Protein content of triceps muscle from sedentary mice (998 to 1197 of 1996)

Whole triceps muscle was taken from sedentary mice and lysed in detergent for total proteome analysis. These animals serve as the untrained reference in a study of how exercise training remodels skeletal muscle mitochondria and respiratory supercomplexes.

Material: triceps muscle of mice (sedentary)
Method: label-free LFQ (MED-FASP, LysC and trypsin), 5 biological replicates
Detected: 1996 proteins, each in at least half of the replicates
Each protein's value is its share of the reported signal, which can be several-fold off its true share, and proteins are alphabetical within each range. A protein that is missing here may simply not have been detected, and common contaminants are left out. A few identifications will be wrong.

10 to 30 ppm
Symbol,Name
Aarsd1,Alanyl-tRNA editing protein Aarsd1
Abcb7,"Iron-sulfur clusters transporter ABCB7, mitochondrial"
Abcc9,ATP-binding cassette sub-family C member 9
Abhd16a,Phosphatidylserine lipase ABHD16A
Acaa1a/Acaa1b,"3-ketoacyl-CoA thiolase A, peroxisomal"
Acot9/Acot10,"Acyl-coenzyme A thioesterase 9, mitochondrial"
Adh1,Alcohol dehydrogenase 1
Adipoq,Adiponectin
Afg3l2,Mitochondrial inner membrane m-AAA protease component AFG3L2
Ahsa1,Activator of 90 kDa heat shock protein ATPase homolog 1
Akr1a1,Aldo-keto reductase family 1 member A1
Anxa4,Annexin A4
Apmap,Adipocyte plasma membrane-associated protein
Arl8a,ADP-ribosylation factor-like protein 8A
Arpc2,Actin-related protein 2/3 complex subunit 2
Arpc4,Actin-related protein 2/3 complex subunit 4
Asl,Argininosuccinate lyase
B3glct,"Beta-1,3-glucosyltransferase"
Bcap31,B-cell receptor-associated protein 31
Bckdk,Branched-chain alpha-ketoacid dehydrogenase kinase
Blvrb,Flavin reductase (NADPH)
Bola1,BolA-like protein 1
Bphl,Serine hydrolase BPHL
Cacng1,Voltage-dependent calcium channel gamma-1 subunit
Cacng6,Voltage-dependent calcium channel gamma-6 subunit
Cars1,"Cysteine--tRNA ligase, cytoplasmic"
Cav2,Caveolin-2
Chchd2,Coiled-coil-helix-coiled-coil-helix domain-containing protein 2
Cisd2,CDGSH iron-sulfur domain-containing protein 2
Clu,Clusterin
Cma1,Chymase
Cmpk1,UMP-CMP kinase
Cndp2,Cytosolic non-specific dipeptidase
Comt,Catechol O-methyltransferase
Cops3,COP9 signalosome complex subunit 3
Cops5,COP9 signalosome complex subunit 5
Coq10a,"Coenzyme Q-binding protein COQ10 homolog B, mitochondrial"
Coq3,"Ubiquinone biosynthesis O-methyltransferase, mitochondrial"
Crip1,Cysteine-rich protein 1
Crk,Adapter molecule crk
Csrp3,Cysteine and glycine-rich protein 3
Ctbp1,C-terminal-binding protein 1
Cul2,Cullin-2
Cul4a,Cullin-4A
Cyrib,CYFIP-related Rac1 interactor B
Dcun1d2,DCN1-like protein 2
Derl1,Derlin-1
Dhrs4,Dehydrogenase/reductase SDR family member 4
Dpp3,Dipeptidyl peptidase 3
Dpp9,Dipeptidyl peptidase 9
Dpt,Dermatopontin
E9Q8G0,
Eci2,Enoyl-CoA delta isomerase 2
Eif3b,Eukaryotic translation initiation factor 3 subunit B
Eif3e,Eukaryotic translation initiation factor 3 subunit E
Eif4b,Eukaryotic translation initiation factor 4B
Eif6,Eukaryotic translation initiation factor 6
Eml2,Echinoderm microtubule-associated protein-like 2
Fam162a,Protein FAM162A
Fermt2,Fermitin family homolog 2
Fgb,Fibrinogen beta chain
Fn3k,Fructosamine-3-kinase
Ganab,Neutral alpha-glucosidase AB
Gcdh,"Glutaryl-CoA dehydrogenase, mitochondrial"
Gdi1,Rab GDP dissociation inhibitor alpha
Get3,ATPase GET3
Glul,Glutamine synthetase
Gm20441,glutathione transferase
Gnai2,Guanine nucleotide-binding protein G(i) subunit alpha-2
Gpam,"Glycerol-3-phosphate acyltransferase 1, mitochondrial"
Gphn,Gephyrin
Grb2,Growth factor receptor-bound protein 2
Gsr,"Glutathione reductase, mitochondrial"
Gsta4,Glutathione S-transferase A4
Gsto1,Glutathione S-transferase omega-1
Gstz1,Maleylacetoacetate isomerase
H2az2/H2az1,Histone H2A.V
Hacd1,Very-long-chain (3R)-3-hydroxyacyl-CoA dehydratase 1
Hdgf,Hepatoma-derived growth factor
Hectd1,E3 ubiquitin-protein ligase HECTD1
Hnrnpf,Heterogeneous nuclear ribonucleoprotein F
Hnrnph1,Heterogeneous nuclear ribonucleoprotein H
Hnrnph3,Heterogeneous nuclear ribonucleoprotein H3
Hnrnpl,Heterogeneous nuclear ribonucleoprotein L
Hp1bp3,Heterochromatin protein 1-binding protein 3
Hsdl2,Hydroxysteroid dehydrogenase-like protein 2
Hspbp1,Hsp70-binding protein 1
Ide,Insulin-degrading enzyme
Idh1,Isocitrate dehydrogenase [NADP] cytoplasmic
Ilk,Scaffold protein ILK
Inmt,Indolethylamine N-methyltransferase
Itga7,Integrin alpha-7
Itgb1,Integrin beta-1
Itpa,Inosine triphosphate pyrophosphatase
Kcna7,Potassium voltage-gated channel subfamily A member 7
L2hgdh,"L-2-hydroxyglutarate dehydrogenase, mitochondrial"
Lama4,Laminin subunit alpha-4
Lgalsl,Galectin-related protein
Map3k20,Mitogen-activated protein kinase kinase kinase 20
Mapk1,Mitogen-activated protein kinase 1
Mdp1,Magnesium-dependent phosphatase 1
Memo1,Protein MEMO1
Mlec,Malectin
Mtarc2,Mitochondrial amidoxime reducing component 2
Mtfp1,Mitochondrial fission process protein 1
Mtm1,Myotubularin
Mtx2,Metaxin-2
Myorg,Myogenesis-regulating glycosidase
Naxd,ATP-dependent (S)-NAD(P)H-hydrate dehydratase
Ncln,BOS complex subunit NCLN
Ndufb11,"NADH dehydrogenase [ubiquinone] 1 beta subcomplex subunit 11, mitochondrial"
Nedd4,E3 ubiquitin-protein ligase NEDD4
Nefm,Neurofilament medium polypeptide
Nek7,Serine/threonine-protein kinase Nek7
Neu2,Sialidase-2
Nfs1,Cysteine desulfurase
Nomo1,BOS complex subunit NOMO1
Nucb1,Nucleobindin-1
Nup85,Nuclear pore complex protein Nup85
Nwd2,NACHT and WD repeat domain-containing protein 2
Pa2g4,Proliferation-associated protein 2G4
Pabpc1,Polyadenylate-binding protein 1
Pafah1b1,Platelet-activating factor acetylhydrolase IB subunit beta
Pdap1,28 kDa heat- and acid-stable phosphoprotein
Pdcd6ip,Programmed cell death 6-interacting protein
Pdk4,"[Pyruvate dehydrogenase (acetyl-transferring)] kinase isozyme 4, mitochondrial"
Pgam1,Phosphoglycerate mutase 1
Plpbp,Pyridoxal phosphate homeostasis protein
Ppa2,"Inorganic pyrophosphatase 2, mitochondrial"
Ppid,Peptidyl-prolyl cis-trans isomerase D
Ppp1r12b,Protein phosphatase 1 regulatory subunit 12B
Psmb6,Proteasome subunit beta type-6
Psmd8,26S proteasome non-ATPase regulatory subunit 8
Ptges2,Prostaglandin E synthase 2
Rab18,Ras-related protein Rab-18
Rab1b,Ras-related protein Rab-1B
Rabggta,Geranylgeranyl transferase type-2 subunit alpha
Rmdn1,Regulator of microtubule dynamics protein 1
Rnf123,E3 ubiquitin-protein ligase RNF123
Rpl21,Large ribosomal subunit protein eL21
Rpl22,Large ribosomal subunit protein eL22
Rpl23,Large ribosomal subunit protein uL14
Rpl3,Large ribosomal subunit protein uL3
Rpl30,Large ribosomal subunit protein eL30
Rpl34,Large ribosomal subunit protein eL34
Rpl35,Large ribosomal subunit protein uL29
Rpl36,Large ribosomal subunit protein eL36
Rpl38,Large ribosomal subunit protein eL38
Rps24,Small ribosomal subunit protein eS24
RtcA,RNA 3'-terminal phosphate cyclase
Rtn4ip1,"NAD(P)H oxidoreductase RTN4IP1, mitochondrial"
Sbk2,Serine/threonine-protein kinase SBK2
Sccpdh,Saccharopine dehydrogenase-like oxidoreductase
Sdhd,"Succinate dehydrogenase [ubiquinone] cytochrome b small subunit, mitochondrial"
Sec22b,Vesicle-trafficking protein SEC22b
Septin7,Septin-7
Slc25a42,Mitochondrial coenzyme A transporter SLC25A42
Slc2a4,"Solute carrier family 2, facilitated glucose transporter member 4"
Slc37a4,"Solute carrier family 37 (Glucose-6-phosphate transporter), member 4"
Slc41a3,Solute carrier family 41 member 3
Smpx,Small muscular protein
Sms,Spermine synthase
Smyd2,N-lysine methyltransferase SMYD2
Srpra,Signal recognition particle receptor subunit alpha
Ssr4,Translocon-associated protein subunit delta
Stbd1,Starch-binding domain-containing protein 1
Stt3a,Dolichyl-diphosphooligosaccharide--protein glycosyltransferase subunit STT3A
Syncrip,Heterogeneous nuclear ribonucleoprotein Q
Sypl1,Synaptophysin-like protein 1
Taco1,Translational activator of cytochrome c oxidase 1
Tagln,Transgelin
Tardbp,TAR DNA-binding protein 43
Timm44,Mitochondrial import inner membrane translocase subunit TIM44
Tmco1,Calcium load-activated calcium channel
Tmed10,Transmembrane emp24 domain-containing protein 10
Tmem11,"Transmembrane protein 11, mitochondrial"
Tnnc1,"Troponin C, slow skeletal and cardiac muscles"
Tom1,Target of Myb1 membrane trafficking protein
Trim54,Tripartite motif-containing protein 54
Tsfm,"Elongation factor Ts, mitochondrial"
Tsg101,Tumor susceptibility gene 101 protein
Tsn,Translin
Tst,Thiosulfate sulfurtransferase
Txlnb,Beta-taxilin
Txnl1,Thioredoxin-like protein 1
Ube2k,Ubiquitin-conjugating enzyme E2 K
Ube2m,NEDD8-conjugating enzyme Ubc12
Uqcc1,Ubiquinol-cytochrome c reductase complex assembly factor 1
Uso1,General vesicular transport factor p115
Usp15,Ubiquitin carboxyl-terminal hydrolase 15
Ykt6,Synaptobrevin homolog YKT6

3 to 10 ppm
Gene name,Name
Arcn1,Coatomer subunit delta
Atp6v1b2,"V-type proton ATPase subunit B, brain isoform"
Cpne1,Copine-1
Dad1,Dolichyl-diphosphooligosaccharide--protein glycosyltransferase subunit DAD1
Ktn1,Kinectin
Mcu,"Calcium uniporter protein, mitochondrial"
Mfn1,Mitofusin-1
Ruvbl2,RuvB-like 2
Tapt1,Transmembrane anterior posterior transformation protein 1